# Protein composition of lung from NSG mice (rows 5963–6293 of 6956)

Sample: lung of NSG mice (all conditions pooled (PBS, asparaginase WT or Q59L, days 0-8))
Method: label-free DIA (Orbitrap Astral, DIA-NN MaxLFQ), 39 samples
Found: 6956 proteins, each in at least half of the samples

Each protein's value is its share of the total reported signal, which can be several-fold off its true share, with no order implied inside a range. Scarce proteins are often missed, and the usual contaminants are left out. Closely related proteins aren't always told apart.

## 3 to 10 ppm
Aars2 [Q14CH7]; Abhd13 [Q80UX8]; Abhd5 [Q9DBL9]; Acbd6 [Q9D061]; Acot8 [P58137]; Adap1 [E9PY16]; Adap2 [Q8R2V5]; Adck5 [Q80V03]; Adcy2 [Q80TL1]; Afap1l2 [Q5DTU0]; Aff4 [Q9ESC8]; Ajuba [Q91XC0]; Alas1 [Q8VC19]; Alox15 [P39654]; Amotl2 [Q8K371]; Ankrd40 [Q5SUE8]; Ap1s3 [Q7TN05]; Apba3 [O88888]; Apbb1 [Q9QXJ1]; Arnt [P53762]; Art4 [Q9CRA0]; Arxes1/Arxes2 [C0HK79]; Asah2 [Q9JHE3]; Atg4b [Q8BGE6].
Atp1b2 [P14231]; Atxn1l [P0C7T6]; Azi2 [Q9QYP6]; B3glct [Q8BHT6]; B4galt1 [P15535]; Bad [Q61337]; Bcar3 [Q9QZK2]; Bcl2l11 [O54918]; Bfar [Q8R079]; Bmx [P97504]; Borcs7 [Q9CRC6]; Cactin [Q9CS00]; Cadps2 [Q8BYR5]; Camlg [P49070]; Capsl [Q6P8Y1]; Card9 [A2AIV8]; Cbfb [Q08024]; Cbx6 [Q9DBY5]; Ccdc102a [Q3TMW1]; Ccnd1 [P25322]; Ccnk [O88874]; Ccnl1 [Q52KE7]; Ccpg1 [Q640L3]; Cd5l [Q9QWK4].
Cdcp1 [Q5U462]; Cebpz [P53569]; Celsr3 [Q91ZI0]; Cep131 [Q62036]; Cep57 [Q8CEE0]; Cfap418 [Q3UJP5]; Clca3a1 [Q9QX15]; Cmtm4 [Q8CJ61]; Cnksr3 [Q8BMA3]; Cnot6l [Q8VEG6]; Coq6 [Q8R1S0]; Crtc2 [Q3U182]; Crtc3 [Q91X84]; Cst6 [Q9D1B1]; Ctsg [P28293]; Cuedc1 [Q8R3V6]; Cwc27 [Q3TKY6]; Cyp39a1 [Q9JKJ9]; Cyp4f3 [Q99N16]; Dapp1 [Q9QXT1]; Dbr1 [Q923B1]; Dcaf13 [Q6PAC3]; Dcaf6 [Q9DC22]; Dcun1d2 [Q8BZJ7].
Ddx20 [Q9JJY4]; Ddx24 [Q9ESV0]; Ddx31 [Q6NZQ2]; Dipk1a [Q9D6I7]; Dmwd [Q08274]; Dnajb13 [Q80Y75]; Dnali1 [Q8BVN8]; Dnmbp [Q6TXD4]; Dnmt3a [O88508]; Dstyk [Q6XUX1]; Dusp14 [Q9JLY7]; Dusp22 [Q99N11]; Dynlrb2 [Q9DAJ5]; Ednrb [P48302]; Eef1a2 [P62631]; Efcab14 [Q8BGQ6]; Ehmt2 [Q9Z148]; Eif2ak3 [Q9Z2B5]; Eloa [Q8CB77]; Ephb4 [P54761]; Erbb2 [P70424]; Ercc3 [P49135]; Erg28 [Q9ERY9]; Erlec1 [Q8VEH8].
Ess2 [O70279]; Evc [P57680]; Exd2 [Q8VEG4]; Exosc1 [Q9DAA6]; Ext2 [P70428]; Fam174b [Q8K064]; Fam210a [Q8BGY7]; Fam241b [Q9D882]; Fbxl8 [Q8CIG9]; Fbxo2 [Q80UW2]; Fbxo30 [Q8BJL1]; Fbxo42 [Q6PDJ6]; Fbxo9 [Q8BK06]; Fbxw17 [Q8CFE8]; Fchsd1 [Q6PFY1]; Fez2 [Q6TYB5]; Fgd4 [Q91ZT5]; Filip1 [Q9CS72]; Fras1 [Q80T14]; Fzd1 [O70421]; Gemin4 [Q6P6L6]; Gfpt2 [Q9Z2Z9]; Gkap1 [Q9JMB0]; Glrx5 [Q80Y14].
Gorasp2 [Q99JX3]; Gpatch1 [Q9DBM1]; Gria1 [P23818]; Helb [Q6NVF4]; Hhatl [Q9D1G3]; Hps5 [P59438]; Hycc1 [Q6P9N1]; Ibtk [Q6ZPR6]; Ifrd1 [P19182]; Ift46 [Q9DB07]; Igfbp3 [P47878]; Igsf3 [Q6ZQA6]; Il10rb [Q61190]; Ints12 [Q9D168]; Ints14 [Q8R3P6]; Ints2 [Q80UK8]; Ints6 [Q6PCM2]; Iqcb1 [Q8BP00]; Irs1 [P35569]; Islr [Q6GU68]; Isoc2a [P85094]; Itpk1 [Q8BYN3]; Josd2 [Q9CR30]; Kansl3 [A2RSY1].
Kbtbd2 [G3X9X1]; Kdm5a [Q3UXZ9]; Kin [Q8K339]; Kpna1 [Q60960]; Kpna2 [P52293]; Kti12 [Q9D1R2]; L1cam [P11627]; Loxl3 [Q9Z175]; Lpin1 [Q91ZP3]; Lrrc14 [Q8VC16]; Lrrc45 [Q8CIM1]; Lrrc8b [Q5DU41]; Ltv1 [Q6NSQ7]; Lyst [P97412]; Lztr1 [Q9CQ33]; Map3k7 [Q62073]; Mapkap1 [Q8BKH7]; Mdc1 [Q5PSV9]; Meaf6 [Q2VPQ9]; Med16 [Q6PGF3]; Med4 [Q9CQA5]; Mettl27 [Q8BGM4]; Mettl9 [Q9EPL4]; Mgat5 [Q8R4G6].
Mmtag2 [Q99LX5]; Mocs2 [Q9Z223]; Mrpl23 [O35972]; Mrpl38 [Q8K2M0]; Mrpl49 [Q9CQ40]; Mrps10 [Q80ZK0]; Mrps14 [Q9CR88]; Mrps21 [P58059]; Mrps7 [Q80X85]; Mthfr [Q9WU20]; Myo19 [Q5SV80]; Myrip [Q8K3I4]; Naa38 [Q9D2U5]; Nab2 [Q61127]; Nagpa [Q8BJ48]; Nanp [Q9CPT3]; Ncdn [Q9Z0E0]; Ncoa3 [O09000]; Nde1 [Q9CZA6]; Ndufaf7 [Q9CWG8]; Nedd1 [P33215]; Nek1 [P51954]; Nfat5 [Q9WV30]; Nfia [Q02780].
Nfya [P23708]; Nle1 [Q8VEJ4]; Nosip [Q9D6T0]; Notch4 [P31695]; Nsmaf [O35242]; Nvl [Q9DBY8]; Oas3 [Q8VI93]; Oasl2 [Q9Z2F2]; Optn [Q8K3K8]; Osmr [O70458]; Otub2 [Q9CQX0]; Oxld1 [Q9CR10]; MLV-related proviral Env polyprotein (P10404); Padi2 [Q08642]; Pcdh17 [E9PXF0]; Pcnx3 [Q8VI59]; Pde3b [Q61409]; Pde8b [E9Q4S1]; Pgpep1 [Q9ESW8]; Phax [Q9JJT9]; Phlpp1 [Q8CHE4]; Pigg [D3Z3Y1]; Pkia [P63248]; Plcl1 [Q3USB7].
Plekhg3 [Q4VAC9]; Plekhg5 [Q66T02]; Plekhm1 [Q7TSI1]; Plscr4 [P58196]; Plxdc1 [Q91ZV7]; Pnpla7 [A2AJ88]; Poc5 [Q9DBS8]; Polr1a [O35134]; Polr3c [Q9D483]; Pou2f1 [P25425]; Ppip5k1 [A2ARP1]; Prim1 [P20664]; Prkab2 [Q6PAM0]; Prr12 [E9PYL2]; Ptpn3 [A2ALK8]; Ptpn7 [Q8BUM3]; Ptrhd1 [D3Z4S3]; Uncharacterized protein C1orf50 homolog (Q5EBG8); UPF0729 protein C18orf32 homolog (Q91WE4); Rapgef6 [Q5NCJ0]; Rcl1 [Q9JJT0]; Rfc1 [P35601]; Rfc4 [Q99J62]; Riok1 [Q922Q2].
Rnf170 [Q8CBG9]; Rnf25 [Q9QZR0]; Robo1 [O89026]; Rpl22l1 [Q9D7S7]; Rpusd2 [Q149F1]; Rrm2 [P11157]; Rrp1b [Q91YK2]; Rsph4a [Q8BYM7]; Rwdd4 [Q9CPR1]; Saal1 [Q9D2C2]; Sars2 [Q9JJL8]; Sav1 [Q8VEB2]; Scaf4 [Q7TSH6]; Scamp5 [Q9JKD3]; Sdsl [Q8R238]; Senp1 [P59110]; Serpina3c [P29621]; Sgf29 [Q9DA08]; Sgsh [Q9EQ08]; Sharpin [Q91WA6]; Sidt2 [Q8CIF6]; Sirt1 [Q923E4]; Slc25a36 [Q922G0]; Slc38a7 [Q8BWH0].
Slc4a1ap [E9PX68]; Slc7a6os [Q7TPE5]; Slu7 [Q8BHJ9]; Smad3 [Q8BUN5]; Smc5 [Q8CG46]; Smyd5 [Q3TYX3]; Snx14 [Q8BHY8]; Spata6 [Q3U6K5]; Spns1 [Q8R0G7]; Spry1 [Q9QXV9]; Spry2 [Q9QXV8]; Srxn1 [Q9D975]; Ssh2 [Q5SW75]; Ssna1 [Q9JJ94]; Stambpl1 [Q76N33]; Stard7 [Q8R1R3]; Stk17b [Q8BG48]; Ston2 [Q8BZ60]; Stx16 [Q8BVI5]; Suds3 [Q8BR65]; Taf1 [Q80UV9]; Taf5 [Q8C092]; Tbc1d8 [Q9Z1A9]; Tbx2 [Q60707].
Tfb1m [Q8JZM0]; Tfcp2 [Q9ERA0]; Tfeb [Q9R210]; Tgfb2 [P27090]; Thnsl2 [Q80W22]; Tjap1 [Q9DCD5]; Tmcc1 [Q69ZZ6]; Tmed8 [Q3UHI4]; Tmem177 [Q8BPE4]; Tpst2 [O88856]; Trak1 [Q6PD31]; Trim26 [Q99PN3]; Trip4 [Q9QXN3]; Trmu [Q9DAT5]; Tsen54 [Q8C2A2]; Tsr1 [Q5SWD9]; Ttc39a [A2ACP1]; Ubl7 [Q91W67]; Unc119 [Q9Z2R6]; Usp11 [Q99K46]; Usp12 [Q9D9M2]; Usp3 [Q91W36]; Utp14a [Q640M1]; Utp18 [Q5SSI6].
Utp20 [Q5XG71]; Utp6 [Q8VCY6]; Vasn [Q9CZT5]; Vipr2 [P41588]; Vldlr [P98156]; Wdfy2 [Q8BUB4]; Wdr54 [Q9R0D8]; Wdr55 [Q9CX97]; Wls [Q6DID7]; Yeats4 [Q9CR11]; Yju2 [Q9D6J3]; Zdhhc18 [Q5Y5T2]; Zdhhc3 [Q8R173]; Zer1 [Q80ZJ6]; Zftraf1 [P0DW87]; Znf592 [Q8BHZ4]; Znf687 [Q9D2D7]; Zng1 [Q8VEH6]; Zranb2 [Q9R020].